== yeiG (S-formylglutathione hydrolase YeiG), Escherichia coli ==

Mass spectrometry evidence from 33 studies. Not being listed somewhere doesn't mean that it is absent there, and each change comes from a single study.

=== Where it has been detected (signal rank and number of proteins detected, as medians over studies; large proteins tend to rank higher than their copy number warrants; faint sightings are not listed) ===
biofilm; no. 1100 of 2400 (1 study)
cultured cells (Escherichia coli with Piromyces finnis); no. 950 of 1600 (1 study)
cultured cells; no. 1100 of 2000 (30 studies, middle half 820 to 1300)
cultured cells (Escherichia coli with Escherichia virus T7); no. 1900 of 2700 (1 study)

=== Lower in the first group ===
Escherichia coli K-12 cells growing in LB; 90 min outgrowth vs stationary phase (0 min): quantified only in 0 min (n=2)
Escherichia coli ATCC 25922 grown to early stationary phase in Mueller-Hinton broth; nitroxoline-resistant mutant M10 vs wild type: 3.9× (n=4)
Escherichia coli ATCC 25922 cells grown in LB to early stationary phase; corramycin (0.125x MIC) vs DMSO: 2.8× (n=4)
engineered formatotrophic Escherichia coli K4 strains carrying the mevalonate pathway plasmid; K4M* strain vs K4e parental strain, during mevalonate production: 2.6× (n=4)
engineered formatotrophic Escherichia coli K4 strains carrying the mevalonate pathway plasmid; evolved K4Me1 vs K4e parental strain, during mevalonate production: 2× (n=4)
engineered formatotrophic Escherichia coli K4 strains carrying the mevalonate pathway plasmid; evolved K4Me2 vs K4e parental strain, during mevalonate production: 3.1× (n=4)
Escherichia coli BW25113 cells grown in M9 minimal medium; glucose plus casamino acids vs glucose only, wild type: 2.1× (n=3)
Escherichia coli cells grown in M9 minimal medium; glucose plus casamino acids vs glucose only, strain LY177: 1.9× (n=3)
Escherichia coli BW25113 cells grown in Mueller Hinton broth, stationary phase; tolC ybjP double deletion vs wild type, stationary phase: 2.2× (n=3)